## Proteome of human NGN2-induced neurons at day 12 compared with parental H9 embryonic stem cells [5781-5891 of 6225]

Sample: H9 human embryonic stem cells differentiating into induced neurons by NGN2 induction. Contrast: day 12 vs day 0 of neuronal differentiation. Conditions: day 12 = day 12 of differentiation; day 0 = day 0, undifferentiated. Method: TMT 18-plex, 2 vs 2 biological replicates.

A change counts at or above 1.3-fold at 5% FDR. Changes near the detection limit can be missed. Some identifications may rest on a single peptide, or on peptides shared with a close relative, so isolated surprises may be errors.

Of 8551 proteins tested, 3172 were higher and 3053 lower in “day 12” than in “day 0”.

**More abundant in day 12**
{"symbol": "VAPA", "protein_id": "Q9P0L0", "protein_name": "Vesicle-associated membrane protein-associated protein A", "fold": "1.4x", "consistent_replicates": "2/2", "q": 0.0003}
{"symbol": "CPSF7", "protein_id": "Q8N684", "protein_name": "Cleavage and polyadenylation specificity factor subunit 7", "fold": "1.4x", "consistent_replicates": "2/2", "q": "7e-05"}
{"symbol": "EXOC2", "protein_id": "Q96KP1", "protein_name": "Exocyst complex component 2", "fold": "1.4x", "consistent_replicates": "2/2", "q": 0.0001}
{"symbol": "GOLGA7", "protein_id": "Q7Z5G4", "protein_name": "Golgin subfamily A member 7", "fold": "1.4x", "consistent_replicates": "2/2", "q": 0.001}
{"symbol": "PAQR4", "protein_id": "Q8N4S7", "protein_name": "Progestin and adipoQ receptor family member 4", "fold": "1.4x", "consistent_replicates": "2/2", "q": 0.0006}
{"symbol": "ERAP1", "protein_id": "Q9NZ08", "protein_name": "Endoplasmic reticulum aminopeptidase 1", "fold": "1.4x", "consistent_replicates": "2/2", "q": 0.0001}
{"symbol": "GDE1", "protein_id": "Q9NZC3", "protein_name": "Glycerophosphodiester phosphodiesterase 1", "fold": "1.4x", "consistent_replicates": "2/2", "q": "6e-05"}
{"symbol": "A0A6Q8PHG4", "protein_id": "A0A6Q8PHG4", "protein_name": "Tripartite motif-containing protein 2", "fold": "1.4x", "consistent_replicates": "2/2", "q": "5e-05"}
{"symbol": "MED13L", "protein_id": "Q71F56", "protein_name": "Mediator of RNA polymerase II transcription subunit 13-like", "fold": "1.4x", "consistent_replicates": "2/2", "q": 0.0007}
{"symbol": "ME3", "protein_id": "Q16798", "protein_name": "NADP-dependent malic enzyme, mitochondrial", "fold": "1.4x", "consistent_replicates": "2/2", "q": 0.001}
{"symbol": "HDLBP", "protein_id": "Q00341", "protein_name": "Vigilin", "fold": "1.4x", "consistent_replicates": "2/2", "q": 0.005}
{"symbol": "A0A096LPI6", "protein_id": "A0A096LPI6", "protein_name": "readthrough, Utp12 domain-containing protein", "fold": "1.4x", "consistent_replicates": "2/2", "q": 0.0004}
{"symbol": "VPS33B", "protein_id": "Q9H267", "protein_name": "Vacuolar protein sorting-associated protein 33B", "fold": "1.4x", "consistent_replicates": "2/2", "q": "7e-05"}
{"symbol": "POGLUT3", "protein_id": "Q7Z4H8", "protein_name": "Protein O-glucosyltransferase 3", "fold": "1.4x", "consistent_replicates": "2/2", "q": "8e-05"}
{"symbol": "FBXO22", "protein_id": "Q8NEZ5", "protein_name": "F-box only protein 22", "fold": "1.4x", "consistent_replicates": "2/2", "q": 0.0003}
{"symbol": "SEC61A1", "protein_id": "P61619", "protein_name": "Protein transport protein Sec61 subunit alpha isoform 1", "fold": "1.4x", "consistent_replicates": "2/2", "q": 0.0006}
{"symbol": "FBLN2", "protein_id": "P98095", "protein_name": "Fibulin-2", "fold": "1.4x", "consistent_replicates": "2/2", "q": 0.003}
{"symbol": "DIS3L2", "protein_id": "Q8IYB7", "protein_name": "DIS3-like exonuclease 2", "fold": "1.4x", "consistent_replicates": "2/2", "q": 0.0001}
{"symbol": "MTF2", "protein_id": "Q9Y483", "protein_name": "Metal-response element-binding transcription factor 2", "fold": "1.4x", "consistent_replicates": "2/2", "q": 0.02}
{"symbol": "FHIP2A", "protein_id": "Q5W0V3", "protein_name": "FHF complex subunit HOOK interacting protein 2A", "fold": "1.4x", "consistent_replicates": "2/2", "q": "8e-05"}
{"symbol": "RBM22", "protein_id": "Q9NW64", "protein_name": "Pre-mRNA-splicing factor RBM22", "fold": "1.4x", "consistent_replicates": "2/2", "q": "6e-05"}
{"symbol": "SUOX", "protein_id": "P51687", "protein_name": "Sulfite oxidase, mitochondrial", "fold": "1.4x", "consistent_replicates": "2/2", "q": 0.0002}
{"symbol": "EXOC3", "protein_id": "O60645", "protein_name": "Exocyst complex component 3", "fold": "1.4x", "consistent_replicates": "2/2", "q": "7e-05"}
{"symbol": "GBF1", "protein_id": "Q92538", "protein_name": "Golgi-specific brefeldin A-resistance guanine nucleotide exchange factor 1", "fold": "1.4x", "consistent_replicates": "2/2", "q": "5e-05"}
{"symbol": "NTAN1", "protein_id": "Q96AB6", "protein_name": "Protein N-terminal asparagine amidohydrolase", "fold": "1.4x", "consistent_replicates": "2/2", "q": 0.004}
{"symbol": "CHMP5", "protein_id": "Q9NZZ3", "protein_name": "Charged multivesicular body protein 5", "fold": "1.4x", "consistent_replicates": "2/2", "q": "5e-05"}
{"symbol": "HADHB", "protein_id": "P55084", "protein_name": "Trifunctional enzyme subunit beta, mitochondrial", "fold": "1.4x", "consistent_replicates": "2/2", "q": "5e-05"}
{"symbol": "FBXW8", "protein_id": "Q8N3Y1", "protein_name": "F-box/WD repeat-containing protein 8", "fold": "1.4x", "consistent_replicates": "2/2", "q": 0.001}
{"symbol": "TYK2", "protein_id": "P29597", "protein_name": "Non-receptor tyrosine-protein kinase TYK2", "fold": "1.4x", "consistent_replicates": "2/2", "q": 0.001}
{"symbol": "PTPRS", "protein_id": "Q13332", "protein_name": "Receptor-type tyrosine-protein phosphatase S", "fold": "1.4x", "consistent_replicates": "2/2", "q": 0.002}
{"symbol": "UQCRFS1", "protein_id": "P47985", "protein_name": "Cytochrome b-c1 complex subunit Rieske, mitochondrial", "fold": "1.4x", "consistent_replicates": "2/2", "q": 0.0002}
{"symbol": "ARIH1", "protein_id": "Q9Y4X5", "protein_name": "E3 ubiquitin-protein ligase ARIH1", "fold": "1.4x", "consistent_replicates": "2/2", "q": "7e-05"}
{"symbol": "DENND6A", "protein_id": "Q8IWF6", "protein_name": "Protein DENND6A", "fold": "1.4x", "consistent_replicates": "2/2", "q": "9e-05"}
{"symbol": "STON2", "protein_id": "Q8WXE9", "protein_name": "Stonin-2", "fold": "1.4x", "consistent_replicates": "2/2", "q": 0.0001}
{"symbol": "SLFN11", "protein_id": "Q7Z7L1", "protein_name": "Schlafen family member 11", "fold": "1.4x", "consistent_replicates": "2/2", "q": 0.007}
{"symbol": "EXOC6B", "protein_id": "Q9Y2D4", "protein_name": "Exocyst complex component 6B", "fold": "1.4x", "consistent_replicates": "2/2", "q": "7e-05"}
{"symbol": "SEC22A", "protein_id": "Q96IW7", "protein_name": "Vesicle-trafficking protein SEC22a", "fold": "1.4x", "consistent_replicates": "2/2", "q": 0.02}
{"symbol": "FAF2", "protein_id": "Q96CS3", "protein_name": "FAS-associated factor 2", "fold": "1.4x", "consistent_replicates": "2/2", "q": 0.0002}
{"symbol": "WASHC4", "protein_id": "Q2M389", "protein_name": "WASH complex subunit 4", "fold": "1.4x", "consistent_replicates": "2/2", "q": "5e-05"}
{"symbol": "ZNF654", "protein_id": "Q8IZM8", "protein_name": "Zinc finger protein 654", "fold": "1.4x", "consistent_replicates": "2/2", "q": 0.001}
{"symbol": "FGD6", "protein_id": "Q6ZV73", "protein_name": "FYVE, RhoGEF and PH domain-containing protein 6", "fold": "1.4x", "consistent_replicates": "2/2", "q": 0.0003}
{"symbol": "CBLB", "protein_id": "Q13191", "protein_name": "E3 ubiquitin-protein ligase CBL-B", "fold": "1.4x", "consistent_replicates": "2/2", "q": 0.0003}
{"symbol": "FAM110B", "protein_id": "Q8TC76", "protein_name": "Protein FAM110B", "fold": "1.4x", "consistent_replicates": "2/2", "q": 0.01}
{"symbol": "PRPSAP2", "protein_id": "O60256", "protein_name": "Phosphoribosyl pyrophosphate synthase-associated protein 2", "fold": "1.4x", "consistent_replicates": "2/2", "q": 0.0008}
{"symbol": "ATP5PO", "protein_id": "P48047", "protein_name": "ATP synthase peripheral stalk subunit OSCP, mitochondrial", "fold": "1.4x", "consistent_replicates": "2/2", "q": 0.0003}
{"symbol": "ME2", "protein_id": "P23368", "protein_name": "NAD-dependent malic enzyme, mitochondrial", "fold": "1.4x", "consistent_replicates": "2/2", "q": "6e-05"}
{"symbol": "LZTR1", "protein_id": "Q8N653", "protein_name": "Leucine-zipper-like transcriptional regulator 1", "fold": "1.4x", "consistent_replicates": "2/2", "q": 0.006}
{"symbol": "ARPC2", "protein_id": "O15144", "protein_name": "Actin-related protein 2/3 complex subunit 2", "fold": "1.4x", "consistent_replicates": "2/2", "q": 0.0002}
{"symbol": "STX17", "protein_id": "P56962", "protein_name": "Syntaxin-17", "fold": "1.4x", "consistent_replicates": "2/2", "q": 0.0001}
{"symbol": "GNPDA1", "protein_id": "P46926", "protein_name": "Glucosamine-6-phosphate deaminase 1", "fold": "1.4x", "consistent_replicates": "2/2", "q": "5e-05"}
{"symbol": "OPA3", "protein_id": "Q9H6K4", "protein_name": "Optic atrophy 3 protein", "fold": "1.4x", "consistent_replicates": "2/2", "q": 0.01}
{"symbol": "TBC1D23", "protein_id": "Q9NUY8", "protein_name": "TBC1 domain family member 23", "fold": "1.4x", "consistent_replicates": "2/2", "q": 0.0005}
{"symbol": "DEPTOR", "protein_id": "Q8TB45", "protein_name": "DEP domain-containing mTOR-interacting protein", "fold": "1.4x", "consistent_replicates": "2/2", "q": 0.01}
{"symbol": "MOAP1", "protein_id": "Q96BY2", "protein_name": "Modulator of apoptosis 1", "fold": "1.4x", "consistent_replicates": "2/2", "q": 0.003}
{"symbol": "TOR1A", "protein_id": "O14656", "protein_name": "Torsin-1A", "fold": "1.4x", "consistent_replicates": "2/2", "q": 0.0006}

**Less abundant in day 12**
{"gene": "MTHFS", "accession": "P49914", "description": "5-formyltetrahydrofolate cyclo-ligase", "fold": "1.4x", "consistent_replicates": "2/2", "q": 0.007}
{"gene": "ORC3", "accession": "Q9UBD5", "description": "Origin recognition complex subunit 3", "fold": "1.4x", "consistent_replicates": "2/2", "q": 0.005}
{"gene": "NOMO2", "accession": "Q5JPE7", "description": "BOS complex subunit NOMO2", "fold": "1.4x", "consistent_replicates": "2/2", "q": "8e-05"}
{"gene": "RUVBL1", "accession": "Q9Y265", "description": "RuvB-like 1", "fold": "1.3x", "consistent_replicates": "2/2", "q": 0.0001}
{"gene": "SCAMP2", "accession": "O15127", "description": "Secretory carrier-associated membrane protein 2", "fold": "1.3x", "consistent_replicates": "2/2", "q": 0.009}
{"gene": "MAOB", "accession": "P27338", "description": "Amine oxidase [flavin-containing] B", "fold": "1.3x", "consistent_replicates": "2/2", "q": 0.003}
{"gene": "FBXO11", "accession": "Q86XK2", "description": "F-box only protein 11", "fold": "1.3x", "consistent_replicates": "2/2", "q": 0.008}
{"gene": "PTGES3", "accession": "Q15185", "description": "Prostaglandin E synthase 3", "fold": "1.3x", "consistent_replicates": "2/2", "q": 0.0008}
{"gene": "TRAPPC3", "accession": "O43617", "description": "Trafficking protein particle complex subunit 3", "fold": "1.3x", "consistent_replicates": "2/2", "q": "8e-05"}
{"gene": "DTNB", "accession": "O60941", "description": "Dystrobrevin beta", "fold": "1.3x", "consistent_replicates": "2/2", "q": 0.001}
{"gene": "ACIN1", "accession": "E7EQT4", "description": "Isoform of Q9UKV3, Apoptotic chromatin condensation inducer in the nucleus", "fold": "1.3x", "consistent_replicates": "2/2", "q": "8e-05"}
{"gene": "RRAS", "accession": "P10301", "description": "Ras-related protein R-Ras", "fold": "1.3x", "consistent_replicates": "2/2", "q": 0.0004}
{"gene": "PYM1", "accession": "Q9BRP8", "description": "Partner of Y14 and mago", "fold": "1.3x", "consistent_replicates": "2/2", "q": 0.0001}
{"gene": "SNRPB2", "accession": "P08579", "description": "U2 small nuclear ribonucleoprotein B''", "fold": "1.3x", "consistent_replicates": "2/2", "q": "8e-05"}
{"gene": "IQCB1", "accession": "Q15051", "description": "IQ calmodulin-binding motif-containing protein 1", "fold": "1.3x", "consistent_replicates": "2/2", "q": 0.0006}
{"gene": "KHDC4", "accession": "Q7Z7F0", "description": "KH homology domain-containing protein 4", "fold": "1.3x", "consistent_replicates": "2/2", "q": 0.002}
{"gene": "RTF2", "accession": "Q9BY42", "description": "Replication termination factor 2", "fold": "1.3x", "consistent_replicates": "2/2", "q": 0.03}
{"gene": "ZCCHC3", "accession": "Q9NUD5", "description": "Zinc finger CCHC domain-containing protein 3", "fold": "1.3x", "consistent_replicates": "2/2", "q": 0.001}
{"gene": "CEMIP2", "accession": "Q9UHN6", "description": "Cell surface hyaluronidase CEMIP2", "fold": "1.3x", "consistent_replicates": "2/2", "q": 0.002}
{"gene": "CSNK1G3", "accession": "Q9Y6M4", "description": "Casein kinase I isoform gamma-3", "fold": "1.3x", "consistent_replicates": "2/2", "q": 0.0001}
{"gene": "DHX16", "accession": "O60231", "description": "Pre-mRNA-splicing factor ATP-dependent RNA helicase DHX16", "fold": "1.3x", "consistent_replicates": "2/2", "q": "9e-05"}
{"gene": "LACTB2", "accession": "Q53H82", "description": "Endoribonuclease LACTB2", "fold": "1.3x", "consistent_replicates": "2/2", "q": 0.0001}
{"gene": "PSMD11", "accession": "O00231", "description": "26S proteasome non-ATPase regulatory subunit 11", "fold": "1.3x", "consistent_replicates": "2/2", "q": 0.0001}
{"gene": "TEP1", "accession": "Q99973", "description": "Telomerase protein component 1", "fold": "1.3x", "consistent_replicates": "2/2", "q": 0.004}
{"gene": "MSTO1", "accession": "Q9BUK6", "description": "Protein misato homolog 1", "fold": "1.3x", "consistent_replicates": "2/2", "q": 0.0002}
{"gene": "SRP54", "accession": "P61011", "description": "Signal recognition particle subunit SRP54", "fold": "1.3x", "consistent_replicates": "2/2", "q": 0.0001}
{"gene": "GRK6", "accession": "P43250", "description": "G protein-coupled receptor kinase 6", "fold": "1.3x", "consistent_replicates": "2/2", "q": 0.0006}
{"gene": "GALE", "accession": "Q14376", "description": "UDP-glucose 4-epimerase", "fold": "1.3x", "consistent_replicates": "2/2", "q": 0.0004}
{"gene": "KLHL36", "accession": "Q8N4N3", "description": "Kelch-like protein 36", "fold": "1.3x", "consistent_replicates": "2/2", "q": 0.004}
{"gene": "CLIC4", "accession": "Q9Y696", "description": "Chloride intracellular channel protein 4", "fold": "1.3x", "consistent_replicates": "2/2", "q": 0.0002}
{"gene": "TCP1", "accession": "P17987", "description": "T-complex protein 1 subunit alpha", "fold": "1.3x", "consistent_replicates": "2/2", "q": 0.0002}
{"gene": "USO1", "accession": "O60763", "description": "General vesicular transport factor p115", "fold": "1.3x", "consistent_replicates": "2/2", "q": 0.0003}
{"gene": "SLC9A7", "accession": "Q96T83", "description": "Sodium/hydrogen exchanger 7", "fold": "1.3x", "consistent_replicates": "2/2", "q": 0.009}
{"gene": "C16orf87", "accession": "Q6PH81", "description": "UPF0547 protein C16orf87", "fold": "1.3x", "consistent_replicates": "2/2", "q": 0.002}
{"gene": "YTHDF3", "accession": "Q7Z739", "description": "YTH domain-containing family protein 3", "fold": "1.3x", "consistent_replicates": "2/2", "q": 0.0001}
{"gene": "CNN3", "accession": "Q15417", "description": "Calponin-3", "fold": "1.3x", "consistent_replicates": "2/2", "q": 0.0001}
{"gene": "THAP12", "accession": "O43422", "description": "52 kDa repressor of the inhibitor of the protein kinase", "fold": "1.3x", "consistent_replicates": "2/2", "q": 0.01}
{"gene": "ORMDL1", "accession": "Q9P0S3", "description": "ORM1-like protein 1", "fold": "1.3x", "consistent_replicates": "2/2", "q": 0.0001}
{"gene": "UBE4B", "accession": "O95155", "description": "Ubiquitin conjugation factor E4 B", "fold": "1.3x", "consistent_replicates": "2/2", "q": 0.0001}
{"gene": "PSMA5", "accession": "P28066", "description": "Proteasome subunit alpha type-5", "fold": "1.3x", "consistent_replicates": "2/2", "q": 0.0004}
{"gene": "SF3B6", "accession": "Q9Y3B4", "description": "Splicing factor 3B subunit 6", "fold": "1.3x", "consistent_replicates": "2/2", "q": 0.002}
{"gene": "ASNS", "accession": "P08243", "description": "Asparagine synthetase [glutamine-hydrolyzing]", "fold": "1.3x", "consistent_replicates": "2/2", "q": 0.001}
{"gene": "LYSMD2", "accession": "Q8IV50", "description": "LysM and putative peptidoglycan-binding domain-containing protein 2", "fold": "1.3x", "consistent_replicates": "2/2", "q": 0.003}
{"gene": "RICTOR", "accession": "Q6R327", "description": "Rapamycin-insensitive companion of mTOR", "fold": "1.3x", "consistent_replicates": "2/2", "q": 0.0002}
{"gene": "PKNOX1", "accession": "P55347", "description": "Homeobox protein PKNOX1", "fold": "1.3x", "consistent_replicates": "2/2", "q": 0.04}
{"gene": "CNOT3", "accession": "O75175", "description": "CCR4-NOT transcription complex subunit 3", "fold": "1.3x", "consistent_replicates": "2/2", "q": 0.001}
{"gene": "HDAC1", "accession": "Q13547", "description": "Histone deacetylase 1", "fold": "1.3x", "consistent_replicates": "2/2", "q": 0.008}
{"gene": "PSMG1", "accession": "O95456", "description": "Proteasome assembly chaperone 1", "fold": "1.3x", "consistent_replicates": "2/2", "q": 0.003}
{"gene": "IVD", "accession": "P26440", "description": "Isovaleryl-CoA dehydrogenase, mitochondrial", "fold": "1.3x", "consistent_replicates": "2/2", "q": 0.0001}
{"gene": "LRIG2", "accession": "O94898", "description": "Leucine-rich repeats and immunoglobulin-like domains protein 2", "fold": "1.3x", "consistent_replicates": "2/2", "q": 0.0008}
{"gene": "KDM3B", "accession": "Q7LBC6", "description": "Lysine-specific demethylase 3B", "fold": "1.3x", "consistent_replicates": "2/2", "q": 0.0001}
{"gene": "UBE2Z", "accession": "Q9H832", "description": "Ubiquitin-conjugating enzyme E2 Z", "fold": "1.3x", "consistent_replicates": "2/2", "q": 0.002}
{"gene": "C9orf78", "accession": "Q9NZ63", "description": "Splicing factor C9orf78", "fold": "1.3x", "consistent_replicates": "2/2", "q": 0.001}
{"gene": "NMT1", "accession": "P30419", "description": "Glycylpeptide N-tetradecanoyltransferase 1", "fold": "1.3x", "consistent_replicates": "2/2", "q": 0.0002}
{"gene": "TSFM", "accession": "P43897", "description": "Elongation factor Ts, mitochondrial", "fold": "1.3x", "consistent_replicates": "2/2", "q": 0.0001}
{"gene": "SASH1", "accession": "O94885", "description": "SAM and SH3 domain-containing protein 1", "fold": "1.3x", "consistent_replicates": "2/2", "q": 0.0003}